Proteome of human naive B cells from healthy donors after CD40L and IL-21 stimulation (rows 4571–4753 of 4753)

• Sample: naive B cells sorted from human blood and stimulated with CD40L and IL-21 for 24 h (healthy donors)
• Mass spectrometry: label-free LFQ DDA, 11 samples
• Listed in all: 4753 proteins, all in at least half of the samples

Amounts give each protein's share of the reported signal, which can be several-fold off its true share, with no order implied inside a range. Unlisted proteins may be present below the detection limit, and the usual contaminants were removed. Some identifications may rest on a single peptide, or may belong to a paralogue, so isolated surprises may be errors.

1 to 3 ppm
gene,description
ACD,Adrenocortical dysplasia protein homolog
ACOT7,Cytosolic acyl coenzyme A thioester hydrolase
ACTR8,Actin-related protein 8
ANKRD33B,Ankyrin repeat domain-containing protein 33B
APTX,Aprataxin
ARFIP2,Arfaptin-2
ARL14EP,ARL14 effector protein
ATG16L1,Autophagy-related protein 16-1
ATP6V0A2,V-type proton ATPase 116 kDa subunit a 2
AVL9,Late secretory pathway protein AVL9 homolog
BANP,Protein BANP
BCL2L11,Bcl-2-like protein 11
BRAP,BRCA1-associated protein
BRPF1,Peregrin
C18orf25,
C19orf25,UPF0449 protein C19orf25
C1QTNF3,Complement C1q tumor necrosis factor-related protein 3
C4orf32,
C8orf59,
CBWD1,
CCDC88C,Protein Daple
CD5,T-cell surface glycoprotein CD5
CDK11A,Cyclin-dependent kinase 11A
CDK5,Cyclin-dependent kinase 5
CENPA,Histone H3-like centromeric protein A
COIL,Coilin
COMMD7,COMM domain-containing protein 7
CRYM,Ketimine reductase mu-crystallin
CTNND1,Catenin delta-1
CTPS2,CTP synthase 2
DCP1B,mRNA-decapping enzyme 1B
DDX49,Probable ATP-dependent RNA helicase DDX49
DNAAF2,Protein kintoun
DNAJB12,DnaJ homolog subfamily B member 12
DNAJC21,DnaJ homolog subfamily C member 21
ELP5,Elongator complex protein 5
ENAH,Protein enabled homolog
ENDOD1,Endonuclease domain-containing 1 protein
ERCC5,DNA excision repair protein ERCC-5
ERLIN1,Erlin-1
F10,Coagulation factor X
F11R,Junctional adhesion molecule A
FOXP4,Forkhead box protein P4
FYN,Tyrosine-protein kinase Fyn
GLB1,Beta-galactosidase
GOLPH3L,Golgi phosphoprotein 3-like
GPBP1,Vasculin
GSPT2,Eukaryotic peptide chain release factor GTP-binding subunit ERF3B
GZMH,Granzyme H
HECA,Headcase protein homolog
HIST1H2BK,
ICOSLG,ICOS ligand
IMPAD1,
ING3,Inhibitor of growth protein 3
INTS2,Integrator complex subunit 2
INTS6,Integrator complex subunit 6
JADE3,Protein Jade-3
JMJD6,Bifunctional arginine demethylase and lysyl-hydroxylase JMJD6
KDM2B,Lysine-specific demethylase 2B
KIF21B,Kinesin-like protein KIF21B
KLHDC4,Kelch domain-containing protein 4
LENG1,Leukocyte receptor cluster member 1
LRRC57,Leucine-rich repeat-containing protein 57
MAU2,MAU2 chromatid cohesion factor homolog
MCAT,"Malonyl-CoA-acyl carrier protein transacylase, mitochondrial"
MED4,Mediator of RNA polymerase II transcription subunit 4
MICU2,"Calcium uptake protein 2, mitochondrial"
MINK1,Misshapen-like kinase 1
MLF2,Myeloid leukemia factor 2
MMP15,Matrix metalloproteinase-15
MRPL51,Large ribosomal subunit protein mL51
MT-ND4,NADH-ubiquinone oxidoreductase chain 4
MTERF4,"Transcription termination factor 4, mitochondrial"
MTMR9,Myotubularin-related protein 9
NCOA7,Nuclear receptor coactivator 7
NUDT16,U8 snoRNA-decapping enzyme
NUDT2,Bis(5'-nucleosyl)-tetraphosphatase [asymmetrical]
ODF2,Outer dense fiber protein 2
OFD1,Centriole and centriolar satellite protein OFD1
OR4D9,Olfactory receptor 4D9
ORAI1,Calcium release-activated calcium channel protein 1
ORC3,Origin recognition complex subunit 3
OS9,Protein OS-9
OSBPL3,Oxysterol-binding protein-related protein 3
PDE7A,"High affinity 3',5'-cyclic-AMP phosphodiesterase 7A"
PGM3,Phosphoacetylglucosamine mutase
PHKA2,"Phosphorylase b kinase regulatory subunit alpha, liver isoform"
PIGU,GPI-anchor transamidase component PIGU
PM20D2,Xaa-Arg dipeptidase
POF1B,Protein POF1B
POP4,Ribonuclease P protein subunit p29
PTRH1,Peptidyl-tRNA hydrolase
RBMX2,"RNA-binding motif protein, X-linked 2"
RHBDF2,Inactive rhomboid protein 2
RHOC,Rho-related GTP-binding protein RhoC
RPL37,Large ribosomal subunit protein eL37
RRM1,Ribonucleoside-diphosphate reductase large subunit
RXRB,Retinoic acid receptor RXR-beta
SCO2,"Protein SCO2 homolog, mitochondrial"
SELO,
SETMAR,Histone-lysine N-methyltransferase SETMAR
SGPP1,Sphingosine-1-phosphate phosphatase 1
SLC4A1,Band 3 anion transport protein
SMARCAD1,SWI/SNF-related matrix-associated actin-dependent regulator of chromatin subfamily A containing DEAD/H box 1
SNUPN,Snurportin-1
SPTY2D1,Protein SPT2 homolog
STARD10,START domain-containing protein 10
TARSL2,
TECPR1,Tectonin beta-propeller repeat-containing protein 1
TINF2,TERF1-interacting nuclear factor 2
TOMM6,Mitochondrial import receptor subunit TOM6 homolog
TRIP4,Activating signal cointegrator 1
TSPAN31,Tetraspanin-31
UBE2E1,Ubiquitin-conjugating enzyme E2 E1
UBE2J1,Ubiquitin-conjugating enzyme E2 J1
UFSP2,Ufm1-specific protease 2
VPS26B,Vacuolar protein sorting-associated protein 26B
VPS8,Vacuolar protein sorting-associated protein 8 homolog
WARS2,"Tryptophan--tRNA ligase, mitochondrial"
YAF2,YY1-associated factor 2
ZBTB24,Zinc finger and BTB domain-containing protein 24
ZNF414,Zinc finger protein 414

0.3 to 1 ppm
gene,name
AAGAB,Alpha- and gamma-adaptin-binding protein p34
ADRBK2,
ANPEP,Aminopeptidase N
ARFRP1,ADP-ribosylation factor-related protein 1
C17orf75,Protein Njmu-R1
CIR1,Corepressor interacting with RBPJ 1
COMMD3,COMM domain-containing protein 3
COMMD5,COMM domain-containing protein 5
COX8A,"Cytochrome c oxidase subunit 8A, mitochondrial"
CUX1,
DFFB,DNA fragmentation factor subunit beta
DPF3,Zinc finger protein DPF3
EXOG,"Nuclease EXOG, mitochondrial"
FAM213A,
GK2,Glycerol kinase 2
GNB1L,Guanine nucleotide-binding protein subunit beta-like protein 1
GOLGA4,Golgin subfamily A member 4
GZMB,Granzyme B
HIGD2A,"HIG1 domain family member 2A, mitochondrial"
HPS3,BLOC-2 complex member HPS3
ITPKB,Inositol-trisphosphate 3-kinase B
KCTD10,BTB/POZ domain-containing adapter for CUL3-mediated RhoA degradation protein 3
KIAA2013,Uncharacterized protein KIAA2013
L3MBTL3,Lethal(3)malignant brain tumor-like protein 3
LIG4,DNA ligase 4
MLLT6,Protein AF-17
NCCRP1,F-box only protein 50
NPC1,NPC intracellular cholesterol transporter 1
NTAN1,Protein N-terminal asparagine amidohydrolase
P2RX4,P2X purinoceptor 4
PANK2,"Pantothenate kinase 2, mitochondrial"
PCGF5,Polycomb group RING finger protein 5
PDCD2L,Programmed cell death protein 2-like
PIBF1,Progesterone-induced-blocking factor 1
PIK3CG,"Phosphatidylinositol 4,5-bisphosphate 3-kinase catalytic subunit gamma isoform"
PRKRIR,
RBM23,Probable RNA-binding protein 23
RCN3,Reticulocalbin-3
RIT1,GTP-binding protein Rit1
RMND5A,E3 ubiquitin-protein transferase RMND5A
RNF5,E3 ubiquitin-protein ligase RNF5
SFT2D2,Vesicle transport protein SFT2B
SLC12A2,Solute carrier family 12 member 2
SLC2A5,"Solute carrier family 2, facilitated glucose transporter member 5"
SLC35B2,Adenosine 3'-phospho 5'-phosphosulfate transporter 1
SMPD2,Sphingomyelin phosphodiesterase 2
TAB2,TGF-beta-activated kinase 1 and MAP3K7-binding protein 2
TF,Serotransferrin
TMEM245,Transmembrane protein 245
TNKS1BP1,182 kDa tankyrase-1-binding protein
URB2,Unhealthy ribosome biogenesis protein 2 homolog
USP22/USP27X,Ubiquitin carboxyl-terminal hydrolase 22
VCPKMT,Protein N-lysine methyltransferase METTL21D
YIF1A,Protein YIF1A
ZBTB1,Zinc finger and BTB domain-containing protein 1
ZC3H7B,Zinc finger CCCH domain-containing protein 7B
ZFAND2B,AN1-type zinc finger protein 2B
ZNF280C,Zinc finger protein 280C

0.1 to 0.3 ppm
symbol,name
AGPAT1,1-acyl-sn-glycerol-3-phosphate acyltransferase alpha
EAPP,E2F-associated phosphoprotein
RABEPK,Rab9 effector protein with kelch motifs